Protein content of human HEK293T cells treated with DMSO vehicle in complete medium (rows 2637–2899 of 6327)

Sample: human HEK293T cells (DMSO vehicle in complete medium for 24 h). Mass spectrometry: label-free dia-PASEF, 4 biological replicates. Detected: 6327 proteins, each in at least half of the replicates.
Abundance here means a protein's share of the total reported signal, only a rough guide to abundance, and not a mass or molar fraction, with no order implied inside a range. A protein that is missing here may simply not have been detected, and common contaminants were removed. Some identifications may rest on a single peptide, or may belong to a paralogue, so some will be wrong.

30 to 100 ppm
Long-chain-fatty-acid--CoA ligase 4 (ACSL4) [O60488]; Alpha-actinin-1 (ACTN1) [P12814]; Actin-related protein 2 (ACTR2) [P61160]; tRNA-specific adenosine deaminase 2 (ADAT2) [Q7Z6V5]; Ankyrin-2 (ANK2) [Q01484]; Ankyrin repeat domain-containing protein 11 (ANKRD11) [Q6UB99]; Ankyrin repeat domain-containing protein 40 (ANKRD40) [Q6AI12]; Annexin A11 (ANXA11) [P50995]; Aryl hydrocarbon receptor nuclear translocator (ARNT) [P27540]; Apoptosis regulator BAX (BAX) [Q07812]; Nucleosome-remodeling factor subunit BPTF (BPTF) [Q12830]; Calmodulin-regulated spectrin-associated protein 1 (CAMSAP1) [Q5T5Y3]; Caspase-7 (CASP7) [P55210]; Carbonyl reductase [NADPH] 3 (CBR3) [O75828]; Girdin (CCDC88A) [Q3V6T2]; Parafibromin (CDC73) [Q6P1J9].
Borealin (CDCA8) [Q53HL2]; CCAAT/enhancer-binding protein beta (CEBPB) [P17676]; Centrosomal protein of 128 kDa (CEP128) [Q6ZU80]; Centrosomal protein of 41 kDa (CEP41) [Q9BYV8]; Centrosomal protein of 44 kDa (CEP44) [Q9C0F1]; Centrosomal protein of 57 kDa (CEP57) [Q86XR8]; Protein cholesin (CHLSN) [Q9BRJ6]; Cordon-bleu protein-like 1 (COBLL1) [Q53SF7]; COMM domain-containing protein 6 (COMMD6) [Q7Z4G1]; Catechol O-methyltransferase (COMT) [P21964]; CTP synthase 1 (CTPS1) [P17812]; ATP-dependent RNA helicase DDX18 (DDX18) [Q9NVP1]; ATP-dependent RNA helicase DDX51 (DDX51) [Q8N8A6]; ATP-dependent RNA helicase DDX54 (DDX54) [Q8TDD1]; Probable ATP-dependent RNA helicase DHX37 (DHX37) [Q8IY37]; Exosome complex exonuclease RRP44 (DIS3) [Q9Y2L1].
Dihydrolipoyllysine-residue acetyltransferase component of pyruvate dehydrogenase complex, mitochondrial (DLAT) [P10515]; DnaJ homolog subfamily B member 11 (DNAJB11) [Q9UBS4]; Dihydropyrimidinase-related protein 2 (DPYSL2) [Q16555]; Denticleless protein homolog (DTL) [Q9NZJ0]; Transcription factor E2F5 (E2F5) [Q15329]; Translation initiation factor eIF2B subunit delta (EIF2B4) [Q9UI10]; Eukaryotic translation initiation factor 4E type 2 (EIF4E2) [O60573]; ETS-related transcription factor Elf-2 (ELF2) [Q15723]; Epsin-1 (EPN1) [Q9Y6I3]; Electron transfer flavoprotein subunit alpha, mitochondrial (ETFA) [P13804]; FAS-associated factor 2 (FAF2) [Q96CS3]; Constitutive coactivator of PPAR-gamma-like protein 1 (FAM120A) [Q9NZB2]; Farnesyl pyrophosphate synthase (FDPS) [P14324]; Peptidyl-prolyl cis-trans isomerase FKBP9 (FKBP9) [O95302]; G patch domain-containing protein 2 (GPATCH2) [Q9NW75]; Vasculin-like protein 1 (GPBP1L1) [Q9HC44].
Glutathione synthetase (GSS) [P48637]; General transcription factor IIH subunit 5 (GTF2H5) [Q6ZYL4]; General transcription factor 3C polypeptide 5 (GTF3C5) [Q9Y5Q8]; GTP-binding protein 4 (GTPBP4) [Q9BZE4]; Non-histone chromosomal protein HMG-17 (HMGN2) [P05204]; Intraflagellar transport protein 20 homolog (IFT20) [Q8IY31]; Insulin-like growth factor 2 mRNA-binding protein 3 (IGF2BP3) [O00425]; Insulin receptor (INSR) [P06213]; Junction-mediating and -regulatory protein (JMY) [Q8N9B5]; Kinesin-like protein KIF14 (KIF14) [Q15058]; Krueppel-like factor 12 (KLF12) [Q9Y4X4]; Leukocyte receptor cluster member 8 (LENG8) [Q96PV6]; Protein lin-37 homolog (LIN37) [Q96GY3]; LysM and putative peptidoglycan-binding domain-containing protein 2 (LYSMD2) [Q8IV50]; Melanoma-associated antigen D4 (MAGED4) [Q96JG8]; Mitogen-activated protein kinase 1 (MAPK1) [P28482].
Methionine adenosyltransferase 2 subunit beta (MAT2B) [Q9NZL9]; [F-actin]-monooxygenase MICAL3 (MICAL3) [Q7RTP6]; Small ribosomal subunit protein mS23 (MRPS23) [Q9Y3D9]; Metallothionein-1X (MT1X) [P80297]; Negative regulator of P-body association (NBDY) [A0A0U1RRE5]; Nuclear receptor coactivator 3 (NCOA3) [Q9Y6Q9]; Kinetochore-associated protein NSL1 homolog (NSL1) [Q96IY1]; Protein OS-9 (OS9) [Q13438]; Mitochondrial import inner membrane translocase subunit TIM16 (PAM16) [Q9Y3D7]; PAX3- and PAX7-binding protein 1 (PAXBP1) [Q9Y5B6]; Pescadillo homolog (PES1) [O00541]; Phosphoglucomutase-1 (PGM1) [P36871]; Phosphatase and actin regulator 2 (PHACTR2) [O75167]; cAMP-dependent protein kinase inhibitor beta (PKIB) [Q9C010]; Xaa-Arg dipeptidase (PM20D2) [Q8IYS1]; Purine nucleoside phosphorylase (PNP) [P00491].
DNA-directed RNA polymerase III subunit RPC5 (POLR3E) [Q9NVU0]; DNA-directed RNA polymerase III subunit RPC6 (POLR3F) [Q9H1D9]; 26S proteasome regulatory subunit 8 (PSMC5) [P62195]; 26S proteasome non-ATPase regulatory subunit 3 (PSMD3) [O43242]; Rab11 family-interacting protein 5 (RAB11FIP5) [Q9BXF6]; Ras-related protein Rab-9A (RAB9A) [P51151]; RNA-binding protein 15 (RBM15) [Q96T37]; RNA-binding protein 38 (RBM38) [Q9H0Z9]; RNA-binding motif protein, X-linked 2 (RBMX2) [Q9Y388]; E3 ubiquitin-protein ligase BRE1A (RNF20) [Q5VTR2]; mRNA cap guanine-N(7) methyltransferase (RNMT) [O43148]; Aminopeptidase B (RNPEP) [Q9H4A4]; Replication protein A 70 kDa DNA-binding subunit (RPA1) [P27694]; S100P-binding protein (S100PBP) [Q96BU1]; Ribosome maturation protein SBDS (SBDS) [Q9Y3A5]; Scavenger receptor class F member 2 (SCARF2) [Q96GP6].
Signal-induced proliferation-associated protein 1 (SIPA1) [Q96FS4]; Telomerase-binding protein EST1A (SMG6) [Q86US8]; Transcription factor Sp2 (SP2) [Q02086]; Protein Spindly (SPDL1) [Q96EA4]; Serine/threonine-protein kinase 3 (STK3) [Q13188]; STE20/SPS1-related proline-alanine-rich protein kinase (STK39) [Q9UEW8]; DNA repair protein SWI5 homolog (SWI5) [Q1ZZU3]; Transcription elongation factor A protein-like 8 (TCEAL8) [Q8IYN2]; Tripeptidyl-peptidase 1 (TPP1) [O14773]; Trafficking protein particle complex subunit 12 (TRAPPC12) [Q8WVT3]; Testis-specific Y-encoded-like protein 1 (TSPYL1) [Q9H0U9]; Tubulin gamma-1 chain (TUBG1) [P23258]; Ubiquitin-conjugating enzyme E2 C (UBE2C) [O00762]; Non-selective voltage-gated ion channel VDAC3 (VDAC3) [Q9Y277]; Vacuolar protein sorting-associated protein 35 (VPS35) [Q96QK1]; WAS protein family homolog 6 (WASH6P) [Q9NQA3].
WD repeat-containing protein 43 (WDR43) [Q15061]; ATPase WRNIP1 (WRNIP1) [Q96S55]; Zinc finger X-chromosomal protein (ZFX) [P17010]; Zinc finger protein with KRAB and SCAN domains 1 (ZKSCAN1) [P17029]; Zinc finger protein with KRAB and SCAN domains 8 (ZKSCAN8) [Q15776].

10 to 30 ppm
Palmitoyl-protein thioesterase ABHD10, mitochondrial (ABHD10) [Q9NUJ1]; Acetyl-CoA acetyltransferase, mitochondrial (ACAT1) [P24752]; Beta-2 adrenergic receptor (ADRB2) [P07550]; Aminoacyl tRNA synthase complex-interacting multifunctional protein 2 (AIMP2) [Q13155]; Ankyrin repeat domain-containing protein 39 (ANKRD39) [Q53RE8]; Amyloid beta precursor protein binding family B member 1 (APBB1) [O00213]; Rho GTPase-activating protein 21 (ARHGAP21) [Q5T5U3]; Actin-related protein 2/3 complex subunit 3 (ARPC3) [O15145]; ATPase family AAA domain-containing protein 5 (ATAD5) [Q96QE3]; Cyclic AMP-dependent transcription factor ATF-3 (ATF3) [P18847]; Cyclic AMP-dependent transcription factor ATF-4 (ATF4) [P18848]; ATP synthase F(1) complex subunit gamma, mitochondrial (ATP5F1C) [P36542]; Ataxin-10 (ATXN10) [Q9UBB4]; B-cell CLL/lymphoma 9-like protein (BCL9L) [Q86UU0]; Transcription factor TFIIIB component B'' homolog (BDP1) [A6H8Y1]; Ribosome biogenesis protein BRX1 homolog (BRIX1) [Q8TDN6]; UPF0547 protein C16orf87 (C16orf87) [Q6PH81].
UPF0561 protein C2orf68 (C2orf68) [Q2NKX9]; Cysteine--tRNA ligase, cytoplasmic (CARS1) [P49589]; Coiled-coil and C2 domain-containing protein 1A (CC2D1A) [Q6P1N0]; Cell cycle and apoptosis regulator protein 2 (CCAR2) [Q8N163]; Coiled-coil domain-containing protein 85B (CCDC85B) [Q15834]; Leukocyte surface antigen CD47 (CD47) [Q08722]; Cyclin-dependent kinase 1 (CDK1) [P06493]; CUGBP Elav-like family member 1 (CELF1) [Q92879]; Centromere protein H (CENPH) [Q9H3R5]; Centromere protein V (CENPV) [Q7Z7K6]; Centrosomal protein of 170 kDa protein B (CEP170B) [Q9Y4F5]; Charged multivesicular body protein 7 (CHMP7) [Q8WUX9]; Chromatin accessibility complex protein 1 (CHRAC1) [Q9NRG0]; CDGSH iron-sulfur domain-containing protein 2 (CISD2) [Q8N5K1]; Chloride channel CLIC-like protein 1 (CLCC1) [Q96S66]; COP9 signalosome complex subunit 3 (COPS3) [Q9UNS2]; COP9 signalosome complex subunit 5 (COPS5) [Q92905].
Coatomer subunit zeta-1 (COPZ1) [P61923]; Cytochrome c oxidase assembly protein COX16 homolog, mitochondrial (COX16) [Q9P0S2]; Casein kinase I isoform delta (CSNK1D) [P48730]; Centrosome and spindle pole-associated protein 1 (CSPP1) [Q1MSJ5]; C-terminal-binding protein 2 (CTBP2) [P56545]; RNA polymerase-associated protein CTR9 homolog (CTR9) [Q6PD62]; Pre-mRNA-splicing factor CWC22 homolog (CWC22) [Q9HCG8]; DNA damage-binding protein 1 (DDB1) [Q16531]; Microprocessor complex subunit DGCR8 (DGCR8) [Q8WYQ5]; Dihydrofolate reductase (DHFR) [P00374]; 2-(3-amino-3-carboxypropyl)histidine synthase subunit 2 (DPH2) [Q9BQC3]; Epsin-2 (EPN2) [O95208]; Protein FAM98B (FAM98B) [Q52LJ0]; Fanconi anemia group I protein (FANCI) [Q9NVI1]; Phenylalanine--tRNA ligase alpha subunit (FARSA) [Q9Y285]; Peptidyl-prolyl cis-trans isomerase FKBP5 (FKBP5) [Q13451]; Filamin-C (FLNC) [Q14315].
Forkhead box protein C1 (FOXC1) [Q12948]; Neuromodulin (GAP43) [P17677]; Gamma-glutamylcyclotransferase (GGCT) [O75223]; DNA replication complex GINS protein PSF2 (GINS2) [Q9Y248]; HEAT repeat-containing protein 3 (HEATR3) [Q7Z4Q2]; Probable helicase with zinc finger domain (HELZ) [P42694]; HLA class I histocompatibility antigen, B alpha chain (HLA-B) [P01889]; High mobility group nucleosome-binding domain-containing protein 4 (HMGN4) [O00479]; Homeobox protein Hox-A10 (HOXA10) [P31260]; Peroxisomal multifunctional enzyme type 2 (HSD17B4) [P51659]; LEM domain-containing protein 2 (LEMD2) [Q8NC56]; Protein LIAT1 (LIAT1) [Q6ZQX7]; Vesicular integral-membrane protein VIP36 (LMAN2) [Q12907]; Ligand-dependent nuclear receptor-interacting factor 1 (LRIF1) [Q5T3J3]; Mastermind-like domain-containing protein 1 (MAMLD1) [Q13495]; Lysosomal alpha-mannosidase (MAN2B1) [O00754]; Serine/threonine-protein kinase MARK1 (MARK1) [Q9P0L2].
Methyl-CpG-binding domain protein 4 (MBD4) [O95243]; Midkine (MDK) [P21741]; Homeobox protein Meis1 (MEIS1) [O00470]; Mitotic deacetylase-associated SANT domain protein (MIDEAS) [Q6PJG2]; Microphthalmia-associated transcription factor (MITF) [O75030]; E3 ubiquitin-protein ligase makorin-2 (MKRN2) [Q9H000]; Target of rapamycin complex subunit LST8 (MLST8) [Q9BVC4]; C-type mannose receptor 2 (MRC2) [Q9UBG0]; MORF4 family associated protein 1 like 2 (MRFAP1L2) [B2RBV5]; Cytochrome c oxidase subunit 2 (MT-CO2) [P00403]; Mitotic-spindle organizing protein 2A (MZT2A) [Q6P582]; RNA cytidine acetyltransferase (NAT10) [Q9H0A0]; Nuclear receptor coactivator 1 (NCOA1) [Q15788]; Nuclear receptor corepressor 2 (NCOR2) [Q9Y618]; Nuclear distribution protein nudE-like 1 (NDEL1) [Q9GZM8]; NADH dehydrogenase [ubiquinone] 1 alpha subcomplex assembly factor 4 (NDUFAF4) [Q9P032]; NADH dehydrogenase [ubiquinone] 1 beta subcomplex subunit 1 (NDUFB1) [O75438].
Serine/threonine-protein kinase Nek1 (NEK1) [Q96PY6]; Nucleolar complex protein 2 homolog (NOC2L) [Q9Y3T9]; Nucleolar MIF4G domain-containing protein 1 (NOM1) [Q5C9Z4]; Glucocorticoid receptor (NR3C1) [P04150]; Nardilysin (NRDC) [O43847]; Histone-lysine N-methyltransferase NSD2 (NSD2) [O96028]; Osteopetrosis-associated transmembrane protein 1 (OSTM1) [Q86WC4]; Choline-phosphate cytidylyltransferase A (PCYT1A) [P49585]; Programmed cell death protein 10 (PDCD10) [Q9BUL8]; Phosducin-like protein (PDCL) [Q13371]; PH-interacting protein (PHIP) [Q8WWQ0]; Phosphatidylinositol 4-phosphate 5-kinase type-1 alpha (PIP5K1A) [Q99755]; Peptidyl-prolyl cis-trans isomerase D (PPID) [Q08752]; Peptidyl-prolyl cis-trans isomerase-like 1 (PPIL1) [Q9Y3C6]; cAMP-dependent protein kinase type I-alpha regulatory subunit (PRKAR1A) [P10644]; Phosphoribosyl pyrophosphate synthase-associated protein 1 (PRPSAP1) [Q14558]; Ras-related protein Rab-7a (RAB7A) [P51149].
Rab9 effector protein with kelch motifs (RABEPK) [Q7Z6M1]; Pre-mRNA-splicing factor RBM22 (RBM22) [Q9NW64]; RNA-binding protein 34 (RBM34) [P42696]; Roquin-2 (RC3H2) [Q9HBD1]; Reticulophagy regulator 3 (RETREG3) [Q86VR2]; DNA-binding protein RFX5 (RFX5) [P48382]; 2-iminobutanoate/2-iminopropanoate deaminase (RIDA) [P52758]; RecQ-mediated genome instability protein 2 (RMI2) [Q96E14]; Dolichyl-diphosphooligosaccharide--protein glycosyltransferase subunit 1 (RPN1) [P04843]; Sal-like protein 2 (SALL2) [Q9Y467]; Protein strawberry notch homolog 1 (SBNO1) [A3KN83]; Lysosome membrane protein 2 (SCARB2) [Q14108]; Selenide, water dikinase 1 (SEPHS1) [P49903]; Septin-6 (SEPTIN6) [Q14141]; Signal-induced proliferation-associated 1-like protein 3 (SIPA1L3) [O60292]; Apoptosis regulatory protein Siva (SIVA1) [O15304]; Structural maintenance of chromosomes protein 3 (SMC3) [Q9UQE7].
Sterol O-acyltransferase 1 (SOAT1) [P35610]; Transcription factor SOX-2 (SOX2) [P48431]; SPATS2-like protein (SPATS2L) [Q9NUQ6]; Double-stranded RNA-binding protein Staufen homolog 2 (STAU2) [Q9NUL3]; Synaptojanin-1 (SYNJ1) [O43426]; Transcription initiation factor TFIID subunit 4 (TAF4) [O00268]; Transcription initiation factor TFIID subunit 8 (TAF8) [Q7Z7C8]; Protein TANC1 (TANC1) [Q9C0D5]; RISC-loading complex subunit TARBP2 (TARBP2) [Q15633]; Telomeric repeat-binding factor 2 (TERF2) [Q15554]; Transmembrane and ubiquitin-like domain-containing protein 1 (TMUB1) [Q9BVT8]; Tripeptidyl-peptidase 2 (TPP2) [P29144]; E3 ubiquitin/ISG15 ligase TRIM25 (TRIM25) [Q14258]; Tumor susceptibility gene 101 protein (TSG101) [Q99816]; Tumor suppressor candidate gene 1 protein (TUSC1) [Q2TAM9]; Twisted gastrulation protein homolog 1 (TWSG1) [Q9GZX9]; Ubiquitin-conjugating enzyme E2 B (UBE2B) [P63146].
Ubiquitin-conjugating enzyme E2 H (UBE2H) [P62256]; Ubiquitin carboxyl-terminal hydrolase 5 (USP5) [P45974]; Ubiquitin carboxyl-terminal hydrolase 9X (USP9X) [Q93008]; Something about silencing protein 10 (UTP3) [Q9NQZ2]; Valine--tRNA ligase (VARS1) [P26640]; Deubiquitinating protein VCPIP1 (VCPIP1) [Q96JH7]; WD repeat-containing protein 18 (WDR18) [Q9BV38]; Telomerase Cajal body protein 1 (WRAP53) [Q9BUR4]; Zinc finger protein ZIC 5 (ZIC5) [Q96T25]; Zinc finger MYM-type protein 2 (ZMYM2) [Q9UBW7].